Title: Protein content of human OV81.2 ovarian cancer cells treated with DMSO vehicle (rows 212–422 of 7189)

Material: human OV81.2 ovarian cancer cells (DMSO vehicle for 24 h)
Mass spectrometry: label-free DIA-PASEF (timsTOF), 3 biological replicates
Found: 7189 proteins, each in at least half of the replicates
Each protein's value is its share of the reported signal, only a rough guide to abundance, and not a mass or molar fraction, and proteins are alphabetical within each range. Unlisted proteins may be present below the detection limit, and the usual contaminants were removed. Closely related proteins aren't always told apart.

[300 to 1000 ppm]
AARS1 [P49588]; ABCF2 [Q9UG63]; ACAT2 [Q9BWD1]; ACLY [P53396]; ACTN4 [O43707]; AHCYL1 [O43865]; AHNAK [Q09666]; AIMP2 [Q13155]; AKR1B1 [P15121]; AKR1C1 [Q04828]; ALDH3A2 [P51648]; ALYREF [Q86V81]; ARF1 [P84077]; ARHGDIA [P52565]; ARHGEF18 [Q6ZSZ5]; ASNS [P08243]; ATIC [P31939]; ATP5F1C [P36542]; ATP5IF1 [Q9UII2]; ATP5MF [P56134]; ATRIP [Q8WXE1]; BANF1 [O75531]; BLTP3A [Q6BDS2]; BLVRB [P30043]; BOLA2 [Q9H3K6]; C1QBP [Q07021]; CBR1 [P16152].
CHMP1B [Q7LBR1]; CNN2 [Q99439]; COL1A2 [P08123]; COPB1 [P53618]; COPB2 [P35606]; COX5B [P10606]; CSTB [P04080]; CTTN [Q14247]; DARS1 [P14868]; DDX21 [Q9NR30]; DDX5 [P17844]; DLD [P09622]; DNAJA2 [O60884]; DYNC1H1 [Q14204]; DYNLL1 [P63167]; EEF1A2 [Q05639]; EEF1B2 [P24534]; EEF1D [P29692]; EIF3A [Q14152]; EIF3C [Q99613]; EIF3E [P60228]; EIF3F [O00303]; EIF3I [Q13347]; EIF4A3 [P38919]; EIF4E [P06730]; ELOC [Q15369]; EMG1 [Q92979].
EML4 [Q9HC35]; EPRS1 [P07814]; ETF1 [P62495]; EZR [P15311]; FH [P07954]; FKBP3 [Q00688]; FKBP4 [Q02790]; FLNA [P21333]; FUS [P35637]; G3BP1 [Q13283]; G6PD [P11413]; GANAB [Q14697]; GAR1 [Q9NY12]; GARS1 [P41250]; GART [P22102]; GLRX3 [O76003]; GNB2 [P62879]; GOT1 [P17174]; H3C15 [Q71DI3]; HAPLN1 [P10915]; HDLBP [Q00341]; HMGB2 [P26583]; HNRNPA0 [Q13151]; HNRNPDL [O14979]; HNRNPM [P52272]; HSPA1A/HSPA1B [P0DMV8]; HSPA4 [P34932].
HSPH1 [Q92598]; IARS1 [P41252]; ILF3 [Q12906]; IMPDH2 [P12268]; ITGB1 [P05556]; KPNA2 [P52292]; KPNB1 [Q14974]; LGALS1 [P09382]; LRPPRC [P42704]; LUC7L2 [Q9Y383]; MAP4 [P27816]; MAT2A [P31153]; MATR3 [P43243]; MCM2 [P49736]; MCM3 [P25205]; MCM4 [P33991]; MCM6 [Q14566]; ME1 [P48163]; MTHFD1 [P11586]; MYL6 [P60660]; NASP [P49321]; NCOR2 [Q9Y618]; NONO [Q15233]; OAT [P04181]; PA2G4 [Q9UQ80]; PAFAH1B2 [P68402]; PAFAH1B3 [Q15102].
PARK7 [Q99497]; PARP1 [P09874]; PCBP1 [Q15365]; PCBP2 [Q15366]; PCNA [P12004]; PDIA3 [P30101]; PDIA4 [P13667]; PHB2 [Q99623]; PNP [P00491]; PRKDC [P78527]; PRPF19 [Q9UMS4]; PSIP1 [O75475]; PSMA3 [P25788]; PSMA5 [P28066]; PSMB1 [P20618]; PSMB5 [P28074]; PSMC1 [P62191]; PSMC3 [P17980]; PSMD1 [Q99460]; PSMD11 [O00231]; PSMD2 [Q13200]; PSMD3 [O43242]; PSMD7 [P51665]; PSME2 [Q9UL46]; PSPC1 [Q8WXF1]; RAB11B [Q15907]; RAB1B [Q9H0U4].
RBM8A [Q9Y5S9]; RCC1 [P18754]; RCN1 [Q15293]; RPL11 [P62913]; RPL13 [P26373]; RPL19 [P84098]; RPL22L1 [Q6P5R6]; RPL23A [P62750]; RPL24 [P83731]; RPL26 [P61254]; RPL28 [P46779]; RPL29 [P47914]; RPL31 [P62899]; RPL35 [P42766]; RPL35A [P18077]; RPL38 [P63173]; RPL5 [P46777]; RPLP0 [P05388]; RPLP1 [P05386]; RPLP2 [P05387]; RPS14 [P62263]; RPS17 [P08708]; RPS23 [P62266]; RPS24 [P62847]; RPS25 [P62851]; RPS26 [P62854]; RPS28 [P62857].
RPS29 [P62273]; RPS6 [P62753]; RPSA [P08865]; RSL1D1 [O76021]; RTCB [Q9Y3I0]; RUVBL1 [Q9Y265]; SAR1A [Q9NR31]; SERBP1 [Q8NC51]; SF3B1 [O75533]; SHMT2 [P34897]; SLC25A3 [Q00325]; SLC25A6 [P12236]; SNRPD3 [P62318]; SNRPE [P62304]; SOAT1 [P35610]; SOD1 [P00441]; SQSTM1 [Q13501]; SRP9 [P49458]; SRSF1 [Q07955]; SRSF4 [Q08170]; SRSF7 [Q16629]; SRSF9 [Q13242]; SSB [P05455]; TAF6L [Q9Y6J9]; TALDO1 [P37837]; TARS1 [P26639]; THADA [Q6YHU6].
TMPO [P42166]; TMSB10 [P63313]; TPM3 [P06753]; TRIM28 [Q13263]; TSPO [P30536]; TUBB4B [P68371]; TXNDC17 [Q9BRA2]; TXNDC5 [Q8NBS9]; UBE2N [P61088]; UNG [P13051]; UQCRC1 [P31930]; UQCRC2 [P22695]; VAPA [Q9P0L0]; VAV2 [P52735]; VCL [P18206]; VDAC1 [P21796]; VDAC2 [P45880]; WDR1 [O75083]; XPO1 [O14980]; XRCC5 [P13010]; YBX3 [P16989]; YWHAG [P61981].